**Homo sapiens ZNF865 Zinc finger protein 865**

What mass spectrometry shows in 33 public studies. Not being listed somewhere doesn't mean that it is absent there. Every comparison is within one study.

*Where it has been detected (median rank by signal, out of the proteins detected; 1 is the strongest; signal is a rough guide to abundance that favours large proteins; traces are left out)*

SW1463 cells	rank 2600 of 8600 (1 study)
D283 Med cells	rank 4300 of 9600 (1 study)
CD4+ T cells	rank 4000 of 7700 (1 study)
blood neutrophils	rank 3400 of 5000 (1 study)
neurons	rank 3900 of 5800 (1 study)
Flp-In T-REx 293 cells	rank 5100 of 8300 (1 study)
CD34+ hematopoietic stem/progenitor cells	rank 4700 of 7000 (1 study)
cancer cell lines	rank 5000 of 7300 (1 study)
prostate cancer cells	rank 5900 of 9600 (1 study)
PSN1 cells	rank 5800 of 8900 (1 study)
Merkel cell carcinoma xenograft tumor (Homo sapiens with Mus musculus)	rank 6600 of 11000 (1 study)
NCI-H660 cells	rank 6300 of 9500 (1 study)
HCT116 cells	rank 7000 of 11000 (1 study)
iPSC-derived cardiomyocytes	rank 7400 of 11000 (1 study)
MDA-MB-468 cells	rank 7400 of 11000 (1 study)
HEK293 cells	rank 7500 of 11000 (1 study)

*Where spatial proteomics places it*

nucleus	NCI-H1568 cells, NCI-H727 cells, HEK293 cells, iNeurons
nucleus, including nucleolus	HCC827 cells, NCI-H322 cells

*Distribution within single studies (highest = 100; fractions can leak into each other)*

HCC70 cells 100, HCC1187 cells 95, BT-549 cells 86, LCC2 cells 86, down to HCC1569 cells 55
SUM185PE cells 100, HCC1599 cells 69, HCC1937 cells 67, MDA-MB-453 cells 65, down to MDA-MB-468 cells 48

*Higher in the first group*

human neural stem cells differentiated in culture for 14 days vs human neural stem cells in culture; 14 days of differentiation (PBS) vs undifferentiated: 2× (n=3)
human HEK293T cells; chronic heat stress 39 °C for 1 day vs 37 °C, wild type: 1.7× (n=3)
human HMC3 microglial cells; narciclasine (24 h) vs DMSO: 4.1× (n=3)
human HMC3 microglial cells; Torin2 (24 h) vs DMSO: 2.5× (n=3)
human Huh7 hepatoma cells; MERS-CoV infection (24 h) vs mock: 1.7× (n=3)
human MCF7 breast cancer cells; long-term estrogen-deprived (LTED) vs parental, both serum-starved and unstimulated: 2.2× (n=3)
human MCF7 breast cancer cells; long-term estrogen-deprived (LTED) cells in their own estrogen-free medium vs parental cells in normal medium: 1.9× (n=3)
human MCF7 breast cancer cells; long-term estrogen deprivation vs parental regular medium: 1.9× (n=3)

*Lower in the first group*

primary B cells isolated from human peripheral blood and cultured; EBV infection (2 days) vs uninfected: 1.7× (n=3)
primary B cells isolated from human peripheral blood and cultured; EBV infection (4 days) vs uninfected: 2.5× (n=3)
primary B cells isolated from human peripheral blood and cultured; EBV infection (7 days) vs uninfected: 2.8× (n=3)
primary B cells isolated from human peripheral blood and cultured; EBV infection (14 days) vs uninfected: 3× (n=3)
primary B cells isolated from human peripheral blood and cultured; EBV infection (28 days) vs uninfected: 2.3× (n=3)
CD34-positive hematopoietic stem cells from mobilized peripheral blood of healthy donors, expanded in vitro; 14 days on 3D PDMS scaffolds vs day 0: 1.8× (n=4)
human PC3 cells; compound T (48 h) vs DMSO: 1.7× (n=3)
human SW1222 colorectal cancer cells; acidic pH 6.4 vs pH 7.4, both in hypoxia: 2× (n=3)
human U251 glioblastoma cells under continuous temozolomide treatment; temozolomide for 6 days vs untreated: 2× (n=5)

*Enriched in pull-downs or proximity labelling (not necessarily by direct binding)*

anti-IgG, anti-CXXC1 and anti-SETD1 immunoprecipitations from human multiple myeloma cells; CXXC1 pull-down vs IgG control: quantified only in CXXC1 IP (n=4)
streptavidin pull-downs of newly synthesized extracellular matrix proteins from human NCI-H358 lung carcinoma cell tumoroids; Ac4GalNAz-labelled pull-down vs vehicle (DMSO) pull-down: quantified only in tumoroid Ac4GalNAz (n=4)

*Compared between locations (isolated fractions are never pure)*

Homo sapiens CD4+ T cells; nucleus vs cytosol, resting cells: 9× higher (n=3)
Homo sapiens HEK293F cells; nuclear fraction vs cytoplasmic fraction: quantified only in nucleus input (n=4)